# At1g77330 (1-aminocyclopropane-1-carboxylate oxidase 5), Arabidopsis thaliana

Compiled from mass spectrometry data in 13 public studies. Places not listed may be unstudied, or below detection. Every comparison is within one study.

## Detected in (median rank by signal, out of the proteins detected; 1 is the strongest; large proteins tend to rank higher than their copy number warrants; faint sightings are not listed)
seedling	#1800 of 5000 (7 studies, 450 to 3600)
root	#2300 of 5700 (4 studies, 2000 to 3400)

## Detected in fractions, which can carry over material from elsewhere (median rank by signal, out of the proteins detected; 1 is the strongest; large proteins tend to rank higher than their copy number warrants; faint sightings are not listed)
hypocotyl, cytosol	#100 of 2900 (1 study)

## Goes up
lon1-1 mutant vs wild type Col-0 [8-day-old dark-grown seedlings of Arabidopsis thaliana]: 1.5× (n=3)
nitrogen starvation vs control with nitrogen [Arabidopsis thaliana Col-0 plants]: 2.1× (n=4)
nitrogen starvation vs control with nitrogen, in atg5 knockout [Arabidopsis thaliana plants]: 2× (n=4)
nitrogen starvation vs control with nitrogen, in atg7 knockout [Arabidopsis thaliana plants]: 1.5× (n=4)
nitrogen starvation vs control with nitrogen, in atg8 nine-gene mutant [Arabidopsis thaliana plants]: 1.8× (n=4)

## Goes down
8 h white light vs 0 h (etiolated) [whole seedlings of Arabidopsis thaliana Col-0 grown 3 days in the dark]: 1.7× (n=3)
24 h white light vs 0 h (etiolated) [whole seedlings of Arabidopsis thaliana Col-0 grown 3 days in the dark]: 4.1× (n=3)
48 h white light vs 0 h (etiolated) [whole seedlings of Arabidopsis thaliana Col-0 grown 3 days in the dark]: 5.5× (n=3)
72 h white light vs 0 h (etiolated) [whole seedlings of Arabidopsis thaliana Col-0 grown 3 days in the dark]: 5.5× (n=3)
96 h white light vs 0 h (etiolated) [whole seedlings of Arabidopsis thaliana Col-0 grown 3 days in the dark]: 6× (n=3)
carbon starvation vs control with carbon [Arabidopsis thaliana Col-0 plants]: 3.1× (n=4)
carbon starvation vs control with carbon, in atg5 knockout [Arabidopsis thaliana plants]: 2.7× (n=4)
carbon starvation vs control with carbon, in atg7 knockout [Arabidopsis thaliana plants]: 10× (n=4)
carbon starvation vs control with carbon, in atg8 nine-gene mutant [Arabidopsis thaliana plants]: 13× (n=4)